Title: LOX, Protein-lysine 6-oxidase in Homo sapiens [P28300] (entries 1 to 160 of 320)

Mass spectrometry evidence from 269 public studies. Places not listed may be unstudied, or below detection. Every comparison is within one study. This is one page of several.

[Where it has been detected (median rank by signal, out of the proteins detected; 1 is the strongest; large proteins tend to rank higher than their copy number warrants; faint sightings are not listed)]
- outer annulus fibrosus: no. 100 of 1500 (1 study)
- intervertebral disc: no. 110 of 1400 (1 study)
- amniotic fluid: no. 180 of 1700 (2 studies, 120 to 250)
- aortic smooth muscle cells: no. 330 of 5300 (1 study)
- inner annulus fibrosus: no. 140 of 970 (1 study)
- NP/inner annulus fibrosus: no. 150 of 990 (1 study)
- annulus fibrosus: no. 53 of 100 (1 study)
- tooth dentine: no. 62 of 120 (1 study)
- nucleus pulposus: no. 200 of 830 (1 study)
- meibomian gland carcinoma cells: no. 470 of 3800 (1 study)
- adipose-derived stem cells: no. 520 of 3100 (1 study)
- dermis: no. 420 of 1800 (2 studies, 190 to 650)
- 1321N1 cells: no. 1000 of 11000 (1 study)
- myoblasts (Homo sapiens with Zika virus): no. 600 of 3300 (1 study)
- myoblasts: no. 630 of 3400 (1 study)
- myotubes: no. 550 of 2500 (1 study)
- NCH82 cells: no. 570 of 2600 (1 study)
- bone marrow-derived mesenchymal stromal cells: no. 290 of 650 (1 study)
- Tig120 fibroblasts: no. 680 of 3500 (1 study)
- MRC-5 cells: no. 420 of 1300 (1 study)
- thoracic aorta: no. 990 of 6800 (1 study)
- hepatic stellate cells: no. 990 of 6400 (1 study)
- QH cells: no. 760 of 3500 (1 study)
- skin fibroblasts: no. 900 of 4400 (7 studies, 540 to 2400)
- dermal fibroblasts: no. 1000 of 5700 (9 studies, middle half 980 to 1200)
- aqueous humor: no. 560 of 1500 (2 studies, 370 to 740)
- SK-HEP-1 cells: no. 880 of 3600 (1 study)
- lentoid bodies: no. 1400 of 8700 (1 study)
- IMR-90 cells: no. 1300 of 7500 (1 study)
- sonicate fluid: no. 780 of 2700 (1 study)
- fibroblasts: no. 1200 of 6800 (5 studies, 580 to 3900)
- liver endothelial cells: no. 1400 of 8400 (1 study)
- dental pulp stem cells: no. 1000 of 4400 (1 study)
- ARPE-19 cells: no. 1400 of 8300 (1 study)
- urine: no. 690 of 1900 (4 studies, 270 to 740)
- cartilage: no. 410 of 620 (1 study)
- skin: no. 970 of 3400 (7 studies, 180 to 3700)
- blood outgrowth endothelial cells: no. 1500 of 8300 (1 study)
- amnion: no. 780 of 2100 (1 study)
- pancreatic tumor stroma: no. 750 of 1900 (1 study)
- 3D bone model: no. 1000 of 3300 (1 study)
- decidua: no. 760 of 1900 (1 study)
- mesenchymal stem cells: no. 1200 of 4800 (4 studies, 500 to 1900)
- WPMY-1 cells: no. 990 of 3100 (1 study)
- intervertebral disc (Homo sapiens with Mycobacterium tuberculosis): no. 670 of 1400 (1 study)
- bone marrow mesenchymal stromal cells: no. 1300 of 4800 (2 studies, 850 to 1700)
- bone marrow mesenchymal stem cells: no. 1200 of 4000 (1 study)
- cerebrospinal fluid: no. 710 of 1400 (2 studies, 660 to 760)
- HFFF2 cells: no. 1600 of 6700 (1 study)
- articular cartilage: no. 1300 of 3800 (2 studies, 260 to 2300)
- cardiac fibroblasts: no. 1300 of 3900 (1 study)
- synovial fibroblasts: no. 1600 of 6000 (1 study)
- KGN cells: no. 1400 of 4100 (3 studies, 1400 to 2600)
- H226 cells: no. 1300 of 3100 (1 study)
- trophectoderm stem cells: no. 1200 of 3000 (1 study)
- HFF-1 cells (Homo sapiens with Monkeypox virus): no. 1200 of 3000 (1 study)
- diffuse intrinsic pontine glioma cells: no. 810 of 1200 (1 study)
- coronary artery smooth muscle cells: no. 1400 of 3600 (2 studies, 1300 to 1500)
- bone marrow stromal stem cells: no. 1400 of 3700 (1 study)
- endothelial colony forming cells: no. 2200 of 8300 (1 study)
- BT-549 cells: no. 1700 of 4800 (3 studies, 1300 to 2500)
- skeletal muscle myotubes: no. 1400 of 3400 (2 studies, 1200 to 1600)
- occipital artery: no. 1600 of 4200 (1 study)
- hTERT RPE-1 cells: no. 2100 of 7100 (3 studies, 1700 to 4100)
- bone marrow mesenchymal progenitor cells: no. 1500 of 3500 (1 study)
- temporal artery: no. 1600 of 4200 (1 study)
- cytotrophoblast progenitor cells: no. 1400 of 2900 (1 study)
- BJ-5ta cells: no. 2100 of 6400 (1 study)
- muscle-tendon tissue: no. 1400 of 3000 (1 study)
- cholangiocytes: no. 2300 of 7500 (1 study)
- cardiac organoids: no. 1900 of 5200 (2 studies, 1100 to 2700)
- HFF-1 cells: no. 1900 of 4700 (4 studies, 1200 to 4500)
- gingival fibroblasts (Homo sapiens with Human alphaherpesvirus 1): no. 2000 of 5200 (1 study)
- pancreatic β-like cell spheroids: no. 1400 of 2400 (1 study)
- iPSC-derived astrocytes: no. 2300 of 6900 (3 studies, 1800 to 4400)
- osteoblasts: no. 2400 of 7100 (1 study)
- coronary artery endothelial cells: no. 1600 of 3100 (1 study)
- cardiac endothelial cells: no. 2600 of 8400 (1 study)
- carotid atherosclerotic plaque: no. 1900 of 4400 (1 study)
- articular chondrocytes: no. 2500 of 7200 (1 study)
- melanoma tumor: no. 1500 of 2700 (1 study)
- hTERT-BJ-5ta fibroblasts: no. 1500 of 2300 (1 study)
- DKFZ-BT66 cells: no. 2400 of 5700 (1 study)
- RPE1 cells: no. 1700 of 3000 (3 studies, 1100 to 2200)
- cancer-associated fibroblasts: no. 2700 of 6700 (2 studies, 2400 to 2900)
- myospheres: no. 1600 of 2500 (1 study)
- HK-2 cells (Homo sapiens with Severe acute respiratory syndrome coronavirus 2): no. 2200 of 4300 (1 study)
- CuFi-5 cells: no. 2000 of 3700 (1 study)
- DKFZ-BT40 cells: no. 2500 of 5600 (1 study)
- foreskin fibroblasts: no. 1800 of 3000 (3 studies, 1700 to 2800)
- ECRF24 cells: no. 1900 of 3300 (1 study)
- HFF-1 cells (Homo sapiens with Human betaherpesvirus 5): no. 2400 of 5100 (1 study)
- AC16 cells (Homo sapiens with Severe acute respiratory syndrome coronavirus 2): no. 2200 of 4400 (1 study)
- astrocytes: no. 2400 of 4800 (2 studies, 1800 to 3000)
- WI-38 cells: no. 1700 of 2500 (1 study)
- A-498 cells: no. 3000 of 7400 (1 study)
- H4 cells: no. 2500 of 5100 (1 study)
- pancreatic stroma: no. 2600 of 5300 (1 study)
- U-87 MG cells: no. 3200 of 7900 (2 studies, 2900 to 3500)
- valve interstitial cells: no. 3200 of 7600 (1 study)
- iPSC-derived macrophages: no. 3600 of 9100 (1 study)
- ES-2 cells: no. 2600 of 4800 (1 study)
- iPSC-derived endothelial cells: no. 3100 of 6700 (1 study)
- brain endothelial cells: no. 3500 of 8500 (1 study)
- placenta barrier model: no. 3200 of 7000 (1 study)
- astrocytes (Homo sapiens with Human immunodeficiency virus 1 with Severe acute respiratory syndrome coronavirus 2): no. 2900 of 5600 (1 study)
- HMEC-1 cells: no. 2200 of 3300 (1 study)
- astrocytes (Homo sapiens with Severe acute respiratory syndrome coronavirus 2): no. 2900 of 5600 (1 study)
- lung endothelial cells: no. 3700 of 8500 (1 study)
- iPSC-derived cardiomyocytes: no. 3300 of 6500 (1 study)
- femoral artery: no. 2400 of 3600 (1 study)
- liver sinusoidal endothelial cells: no. 3400 of 6800 (1 study)
- ERα-CALUX cells: no. 2800 of 4700 (1 study)
- Hs 578T cells: no. 3100 of 5600 (2 studies, 3000 to 3200)
- midbrain organoids: no. 3300 of 6300 (1 study)
- MDA-MB-231 cells: no. 3700 of 7900 (4 studies, 1600 to 6500)
- pleura: no. 3100 of 5500 (1 study)
- melanoma: no. 3000 of 4800 (1 study)
- RCC4 cells: no. 3400 of 6300 (1 study)
- pancreatic tumor: no. 3300 of 5700 (2 studies, 1800 to 4800)
- aortic endothelial cells: no. 4100 of 8600 (1 study)
- HFFF-TERT fibroblasts (Homo sapiens with Human betaherpesvirus 5): no. 3500 of 6200 (1 study)
- breast: no. 3800 of 7300 (1 study)
- fibroblasts (Homo sapiens with Murine respirovirus): no. 3900 of 7300 (1 study)
- granulosa cells: no. 3400 of 5700 (1 study)
- 1BR3-hTERT cells: no. 3900 of 7400 (1 study)
- kidney endothelial cells: no. 4200 of 8500 (1 study)
- oral squamous cell carcinoma: no. 3100 of 4600 (1 study)
- NCI-H1975 cells: no. 4100 of 7900 (1 study)
- TIG-3 cells: no. 3800 of 6700 (1 study)
- embryoid bodies: no. 4400 of 9000 (1 study)
- embryonic stem cells: no. 4400 of 9000 (1 study)
- pancreas: no. 3900 of 6400 (1 study)
- lung tumor: no. 4000 of 6600 (2 studies, 3800 to 4100)
- OV231 cells: no. 4200 of 7200 (1 study)
- glioblastoma cells: no. 4600 of 8700 (2 studies, 3800 to 5500)
- HFFF-TERT fibroblasts (Homo sapiens with human cytomegalovirus): no. 3800 of 5800 (1 study)
- LX-2 cells: no. 4400 of 7300 (2 studies)
- head and neck squamous cell carcinoma tumor: no. 4900 of 9200 (1 study)
- LPS141 cells: no. 4700 of 8200 (1 study)
- liver spheroids: no. 4000 of 5900 (1 study)
- proximal tubular epithelial cells: no. 4200 of 6400 (1 study)
- HFFF2 cells (Homo sapiens with Human betaherpesvirus 5): no. 4300 of 6800 (1 study)
- retinal pigment epithelium: no. 4400 of 7100 (1 study)
- EA.hy926 cells: no. 4700 of 7900 (2 studies)
- Huh7 cells (Homo sapiens with SARS coronavirus): no. 4300 of 6500 (1 study)
- Huh7 cells (Homo sapiens with MERS coronavirus): no. 4400 of 6900 (1 study)
- ovarian tumor: no. 4600 of 7300 (1 study)
- fibroblasts (Homo sapiens with Human betaherpesvirus 5): no. 4500 of 6900 (1 study)
- Huh7 cells: no. 4800 of 7800 (4 studies, 3900 to 5500)
- U2OS cells: no. 5100 of 8300 (2 studies, 4300 to 5800)
- OV81.2 cells: no. 4700 of 7200 (1 study)
- SK-MEL-147 cells: no. 5100 of 8000 (1 study)
- HT-1080 cells: no. 5400 of 8500 (2 studies, 4700 to 6100)
- HUVEC: no. 5600 of 8500 (3 studies, 1500 to 5800)
- HCT116 cells: no. 6700 of 11000 (1 study)
- Merkel cell carcinoma xenograft tumor (Homo sapiens with Mus musculus): no. 6800 of 11000 (1 study)
- colorectal tumor: no. 6900 of 10000 (1 study)

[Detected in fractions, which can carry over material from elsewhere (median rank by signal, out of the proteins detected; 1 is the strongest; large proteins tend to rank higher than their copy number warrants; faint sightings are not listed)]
- cardiac fibroblasts, culture medium: no. 16 of 160 (1 study)
- ASC52telo cells, extracellular vesicles: no. 85 of 3700 (1 study)